**Homo sapiens ZC3H7B, Zinc finger CCCH domain-containing protein 7B (entries 1 to 222 of 444)**

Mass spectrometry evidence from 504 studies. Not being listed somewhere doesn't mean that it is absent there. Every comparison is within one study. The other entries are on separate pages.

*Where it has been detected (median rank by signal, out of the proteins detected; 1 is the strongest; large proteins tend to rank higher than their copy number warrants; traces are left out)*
D283 Med cells: rank 610 of 9600 (1 study)
MRC-5 cells (Homo sapiens with Simian adenovirus Y25 with Severe acute respiratory syndrome coronavirus 2): rank 710 of 5900 (1 study)
foreskin fibroblasts: rank 900 of 7200 (1 study)
renal proximal tubular epithelial cells (Homo sapiens with BK polyomavirus): rank 1100 of 7500 (1 study)
renal proximal tubular epithelial cells: rank 1100 of 7500 (1 study)
MRC-5 cells: rank 910 of 4700 (2 studies, 730 to 1100)
HFFF2 cells: rank 1200 of 6700 (1 study)
urothelial cells (Homo sapiens with BK polyomavirus): rank 1400 of 7500 (1 study)
TIG-3 cells: rank 1300 of 6700 (1 study)
urothelial cells: rank 1400 of 7500 (1 study)
embryoid bodies: rank 1400 of 7200 (1 study)
kidney tubular epithelial cells: rank 1700 of 9200 (1 study)
K029A cells: rank 1500 of 6600 (1 study)
gingival fibroblasts (Homo sapiens with Human alphaherpesvirus 1): rank 1300 of 5200 (1 study)
coronary artery smooth muscle cells: rank 1200 of 4000 (1 study)
iPSC-derived midbrain progenitor cells: rank 1500 of 6700 (1 study)
lung microvascular endothelial cells: rank 1300 of 4600 (1 study)
HFFF-TERT fibroblasts (Homo sapiens with Vaccinia virus): rank 1600 of 6900 (2 studies, 1300 to 2000)
HFFF-TERT fibroblasts: rank 1600 of 6900 (2 studies, 1300 to 2000)
RC-K8 cells: rank 1800 of 7800 (1 study)
1BR3-hTERT cells: rank 1800 of 7400 (1 study)
dermal microvascular endothelial cells: rank 1700 of 6700 (2 studies, 1500 to 2000)
CHP-212 cells: rank 930 of 1900 (1 study)
fibroblasts (Homo sapiens with Murine respirovirus): rank 1800 of 7300 (1 study)
mesangial cells: rank 1800 of 6800 (1 study)
LM2 cells: rank 1900 of 7400 (1 study)
GSC456 glioblastoma stem cells: rank 1900 of 7000 (1 study)
HEK293T cells (Homo sapiens with Severe acute respiratory syndrome coronavirus 2): rank 1600 of 5200 (1 study)
ARPE-19 cells: rank 2100 of 8300 (1 study)
fibroblasts (Homo sapiens with Human betaherpesvirus 5): rank 1900 of 6900 (1 study)
OCI-Ly1 cells: rank 2100 of 7900 (1 study)
glioblastoma cells: rank 2200 of 8700 (2 studies, 1600 to 2900)
JJN-3 cells: rank 2200 of 8400 (1 study)
iPSC-derived neural cells: rank 2200 of 8300 (1 study)
Hs 578T cells: rank 1800 of 5600 (2 studies, 1500 to 2200)
HFFF2 cells (Homo sapiens with Human betaherpesvirus 5): rank 2000 of 6800 (1 study)
SNU-C5 cells (Homo sapiens with Escherichia coli): rank 2400 of 9100 (1 study)
1321N1 cells: rank 2600 of 11000 (1 study)
luminal progenitor cells: rank 1900 of 5800 (1 study)
NCI-H929 cells: rank 2400 of 8500 (1 study)
SNU-C5 cells: rank 2400 of 8000 (1 study)
dermal lymphatic endothelial cells: rank 1800 of 4600 (1 study)
OVCAR-8 cells: rank 2100 of 6300 (2 studies, 1100 to 3200)
THP-1 macrophages (Homo sapiens with Vaccinia virus): rank 2300 of 7200 (1 study)
hTERT RPE-1 cells: rank 2300 of 7100 (3 studies, 990 to 2700)
SK-MEL-28 cells: rank 2800 of 11000 (1 study)
HCT-15 cells: rank 2000 of 5400 (1 study)
T2 cells: rank 1900 of 4700 (1 study)
iPSC-derived neuronal cells: rank 2400 of 7600 (1 study)
fibroblasts: rank 2300 of 7000 (4 studies, 1600 to 3600)
HMC3 cells: rank 2500 of 8100 (2 studies, 2100 to 2900)
A-498 cells: rank 2400 of 7400 (1 study)
Panc 10.05 cells: rank 2100 of 5500 (1 study)
Flp-In T-REx 293 cells: rank 2600 of 8300 (1 study)
umbilical vein endothelial cells: rank 2200 of 5900 (2 studies, 1300 to 3100)
NB1 cells: rank 2700 of 8300 (2 studies, 2300 to 3000)
HaCaT cells (Homo sapiens with Human alphaherpesvirus 1): rank 2300 of 5800 (1 study)
lentoid bodies: rank 2800 of 8700 (1 study)
neural stem cells: rank 2800 of 8400 (2 studies, 2300 to 3200)
LS180 cells: rank 3200 of 11000 (1 study)
blood outgrowth endothelial cells: rank 2800 of 8300 (1 study)
TEX cells: rank 2500 of 6800 (1 study)
T24 cells: rank 2700 of 7700 (2 studies, 2500 to 2800)
PEO1 cells: rank 2400 of 6300 (1 study)
A549 cells (Homo sapiens with Simian adenovirus Y25 with Severe acute respiratory syndrome coronavirus 2): rank 2500 of 6400 (1 study)
iPSC-derived astrocytes (Homo sapiens with JC polyomavirus): rank 2700 of 7600 (1 study)
iPSC-derived endothelial cells: rank 2600 of 6700 (1 study)
BJ-5ta cells: rank 2500 of 6400 (1 study)
bone marrow mesenchymal stem cells: rank 2600 of 7100 (1 study)
SW1990 cells: rank 2600 of 7000 (1 study)
NALM-6 cells: rank 2800 of 8100 (1 study)
lymphoma cell lines: rank 3000 of 9100 (1 study)
induced neurons: rank 2700 of 7600 (3 studies, 1800 to 3200)
HUVEC-CS cells: rank 2400 of 5900 (1 study)
MEL202 R625G-DEG cells: rank 2800 of 7900 (1 study)
HFF-1 cells: rank 2300 of 5400 (3 studies, 2100 to 2500)
dental pulp stem cells: rank 2100 of 4400 (1 study)
HL-60 cells: rank 2400 of 5600 (2 studies, 1200 to 3600)
fibroblasts (Homo sapiens with human cytomegalovirus): rank 2600 of 6600 (1 study)
epithelial cells: rank 1700 of 2900 (1 study)
OV81.2 cells: rank 2800 of 7200 (1 study)
cancer-associated fibroblasts: rank 2700 of 6700 (2 studies, 2400 to 2900)
A2780 cells: rank 2800 of 7300 (3 studies, 2600 to 3600)
giant cell tumor of bone cells: rank 2800 of 7000 (1 study)
HFFF-TERT fibroblasts (Homo sapiens with human cytomegalovirus): rank 2500 of 5800 (1 study)
OKF6/TERT1 cells: rank 2100 of 4100 (1 study)
OV231 cells: rank 2800 of 7200 (1 study)
liver: rank 2800 of 7000 (3 studies, 2500 to 3700)
iPSC-derived retinal pigment epithelium: rank 2900 of 7600 (1 study)
NCI-H1568 cells: rank 2900 of 7200 (1 study)
skeletal muscle: rank 2400 of 5100 (1 study)
Huh7 cells: rank 2900 of 7400 (9 studies, middle half 2500 to 4200)
293T cells: rank 3000 of 7600 (1 study)
mesenchymal stem cells: rank 2800 of 6900 (2 studies, 2500 to 3100)
SEM cells: rank 3100 of 8100 (1 study)
GP2d cells: rank 2700 of 6200 (1 study)
Huh7 cells (Homo sapiens with Severe acute respiratory syndrome coronavirus 2): rank 3000 of 7600 (1 study)
KM12 cells: rank 2800 of 6700 (1 study)
293T cells (Homo sapiens with Severe acute respiratory syndrome coronavirus 2): rank 3000 of 7600 (1 study)
Huh7 cells (Homo sapiens with MERS coronavirus): rank 2900 of 6900 (1 study)
endothelial cells: rank 2300 of 4300 (1 study)
U2OS cells: rank 3000 of 7400 (9 studies, middle half 2400 to 3400)
OVCAR-3 cells: rank 3200 of 8700 (2 studies, 3000 to 3500)
Purkinje cells: rank 2000 of 3400 (1 study)
embryonic stem cells: rank 3000 of 7200 (5 studies, 1900 to 4600)
HD-MB03 cells: rank 2300 of 4300 (2 studies, 2200 to 2400)
cultured breast cell line: rank 2900 of 6900 (1 study)
MFM223 and MDA-MB-231 cells: rank 2900 of 6900 (1 study)
HFFF-TERT fibroblasts (Homo sapiens with Human betaherpesvirus 5): rank 3000 of 7000 (2 studies, 2900 to 3000)
aortic endothelial cells: rank 3300 of 8600 (1 study)
neural progenitor cells: rank 3000 of 7300 (3 studies, 3000 to 4000)
HT-29 cells: rank 3200 of 8300 (4 studies, 1300 to 5200)
patient-derived tumoroids: rank 2900 of 6600 (1 study)
endothelial colony forming cells: rank 3300 of 8300 (1 study)
ovarian clear cell carcinoma cells: rank 2800 of 6100 (1 study)
LP-1 cells: rank 3200 of 8100 (1 study)
SCC13 cells: rank 2400 of 4400 (1 study)
Huh7 cells (Homo sapiens with SARS coronavirus): rank 2900 of 6500 (1 study)
THP-1 macrophages: rank 2900 of 6300 (2 studies, 2500 to 3300)
skin fibroblasts: rank 2700 of 5700 (3 studies, 1800 to 4300)
MD55A3 cells: rank 3200 of 7700 (1 study)
SUM159PT cells: rank 2800 of 6000 (4 studies, 2600 to 3400)
SNU-423 cells: rank 3000 of 6600 (1 study)
induced pluripotent stem cells: rank 3200 of 7700 (14 studies, middle half 2900 to 3700)
SKOV3-IP1 cells: rank 2900 of 6300 (1 study)
aortic smooth muscle cells: rank 2700 of 5300 (1 study)
blood platelets: rank 2400 of 4100 (1 study)
iPSC-derived astrocytes: rank 3000 of 6800 (4 studies, 2500 to 3700)
JHOC-5 cells: rank 3100 of 6900 (2 studies, 2700 to 3400)
OPM-2 cells: rank 3300 of 8100 (1 study)
SeAx cells: rank 2200 of 3500 (1 study)
osteoblasts: rank 3100 of 7100 (1 study)
A549 cells (Homo sapiens with Influenza A virus): rank 3500 of 8800 (2 studies, 3100 to 3900)
CD4+ T cells: rank 3300 of 7700 (2 studies, 3100 to 3500)
MOLM-13 cells: rank 3000 of 6600 (2 studies, 2600 to 3400)
placenta barrier model: rank 3100 of 7000 (1 study)
DLD-1 cells: rank 3500 of 8900 (3 studies, 3100 to 4200)
osteosarcoma cells: rank 3200 of 7100 (1 study)
SaOS-2 cells: rank 2800 of 5400 (2 studies, 1800 to 3700)
AC16 cells (Homo sapiens with Severe acute respiratory syndrome coronavirus 2): rank 2500 of 4400 (1 study)
T-REx-293 cells: rank 3200 of 7100 (2 studies, 2900 to 3500)
Hep3B2.1-7 cells: rank 3100 of 6600 (1 study)
MM.1S cells: rank 3100 of 6800 (5 studies, 1900 to 4100)
trophectoderm stem cells: rank 2100 of 3000 (1 study)
C-28/I2 cells: rank 2400 of 3800 (1 study)
astrocytes: rank 2800 of 5600 (1 study)
MO3.13 cells: rank 2100 of 3100 (1 study)
cholangiocytes: rank 3300 of 7500 (1 study)
mature monocyte-derived dendritic cells (Homo sapiens with human herpesvirus 2): rank 2400 of 3800 (1 study)
iPSC-derived cardiomyocytes: rank 3100 of 6500 (3 studies, 2800 to 4200)
HCCLM3 cells: rank 2900 of 5800 (1 study)
HT-1080 cells: rank 3500 of 8500 (2 studies, 3400 to 3700)
liver endothelial cells: rank 3500 of 8400 (1 study)
bone marrow plasma cells: rank 3000 of 5900 (1 study)
Calu-3 cells (Homo sapiens with Severe acute respiratory syndrome coronavirus 2): rank 3300 of 7400 (3 studies, 2700 to 4100)
HUVEC: rank 3100 of 6500 (5 studies, 2200 to 3400)
retinal pigment epithelium: rank 3300 of 7100 (1 study)
trophectoderm-like cells: rank 3600 of 8600 (1 study)
HCT116 cells: rank 3200 of 6700 (17 studies, middle half 2600 to 3900)
neuroepithelial stem cells: rank 2200 of 3200 (1 study)
KMS-34 cells: rank 2700 of 4700 (1 study)
LPS141 cells: rank 3200 of 6600 (1 study)
EA.hy926 cells: rank 3500 of 7900 (2 studies, 2700 to 4300)
SK-MEL-2 cells: rank 3200 of 6600 (1 study)
iPSC-derived neurons: rank 3400 of 7500 (4 studies, 2400 to 3800)
midbrain organoids: rank 3200 of 6300 (1 study)
brain endothelial cells: rank 3700 of 8500 (1 study)
RKO cells: rank 3400 of 7100 (4 studies, 2900 to 5100)
dentate gyrus: rank 2800 of 4900 (1 study)
MCF10A cells: rank 3400 of 7200 (5 studies, 2200 to 4100)
brain microvascular endothelial cells: rank 2900 of 5300 (3 studies, 2600 to 3000)
A549-ACE2 cells: rank 3200 of 6300 (1 study)
Kasumi-1 cells: rank 2700 of 4500 (1 study)
K562 cells: rank 3300 of 6900 (17 studies, middle half 2900 to 3700)
A549-hACE2 cells (Homo sapiens with Severe acute respiratory syndrome coronavirus 2): rank 3300 of 6700 (1 study)
HaCaT cells: rank 3700 of 8400 (3 studies, 2300 to 4900)
A549-ACE2 cells (Homo sapiens with Severe acute respiratory syndrome coronavirus 2): rank 3200 of 6300 (1 study)
BT-474 cells: rank 3600 of 7700 (2 studies, 3500 to 3600)
astrocytes (Homo sapiens with Severe acute respiratory syndrome coronavirus 2): rank 3000 of 5600 (1 study)
A549-hACE2 cells: rank 3300 of 6700 (1 study)
granulosa cells: rank 3100 of 5700 (1 study)
BT-20 cells: rank 3700 of 8100 (1 study)
cardiac endothelial cells: rank 3700 of 8400 (1 study)
brain: rank 3200 of 6300 (1 study)
cervical squamous cell carcinoma cells: rank 3300 of 6300 (1 study)
HFF-1 cells (Homo sapiens with Human betaherpesvirus 5): rank 2900 of 5100 (1 study)
Ewing sarcoma cells: rank 3500 of 7300 (1 study)
PNT1A cells: rank 3000 of 5300 (1 study)
dermal fibroblasts: rank 3100 of 5800 (6 studies, 740 to 3800)
N/TERT-1 keratinocytes: rank 3400 of 6900 (1 study)
MOLT-4 cells: rank 3100 of 5600 (2 studies, 2000 to 4100)
lung endothelial cells: rank 3800 of 8500 (1 study)
U-87 MG cells: rank 3600 of 7900 (2 studies, 3000 to 4300)
lung: rank 4100 of 9800 (2 studies, 3200 to 4900)
stem cell-derived cerebral organoids: rank 3100 of 5600 (1 study)
myotubes: rank 2900 of 4800 (1 study)
prefrontal cortex: rank 3800 of 8500 (1 study)
kidney endothelial cells: rank 3800 of 8500 (1 study)
BE(2)-C cells: rank 3600 of 7400 (1 study)
THP-1 cells: rank 3200 of 6100 (6 studies, 2700 to 4000)
HEK293 cells: rank 3500 of 7200 (24 studies, middle half 2700 to 4000)
limbal epithelial stem cells: rank 2700 of 4100 (1 study)
colorectal cancer organoids: rank 3300 of 6400 (1 study)
T cells: rank 2800 of 4400 (3 studies, 2400 to 3000)
iPSC-derived cortical neurons: rank 2800 of 4600 (1 study)
T-ALL cells: rank 3600 of 7500 (1 study)
glioma stem cells: rank 3900 of 8500 (2 studies, 2600 to 5100)
SK-OV-3 cells: rank 2800 of 4400 (2 studies, 2700 to 2900)
astrocytes (Homo sapiens with Human immunodeficiency virus 1 with Severe acute respiratory syndrome coronavirus 2): rank 3100 of 5600 (1 study)
RCC4 cells: rank 3300 of 6300 (1 study)
bronchial epithelial cells (Homo sapiens with Severe acute respiratory syndrome-related coronavirus): rank 3100 of 5400 (1 study)
HEK293T cells: rank 3500 of 6700 (22 studies, middle half 3000 to 3900)
Jurkat cells: rank 3500 of 6800 (9 studies, middle half 3100 to 4000)
bronchial epithelial cells (Homo sapiens with Severe acute respiratory syndrome coronavirus 2): rank 3100 of 5400 (1 study)
MDA-MB-231 cells: rank 3400 of 6400 (13 studies, middle half 3000 to 4400)
AC16 cells: rank 3400 of 6500 (2 studies, 3000 to 3900)
colon cancer cells: rank 3300 of 6100 (1 study)
liver spheroids: rank 3300 of 5900 (1 study)
Ishikawa cells: rank 3500 of 6800 (1 study)
OCI-AML2 cells: rank 2900 of 4400 (1 study)
mature monocyte-derived dendritic cells: rank 2600 of 3800 (1 study)
monocyte-derived mature dendritic cells (Homo sapiens with Human alphaherpesvirus 2): rank 2700 of 3900 (1 study)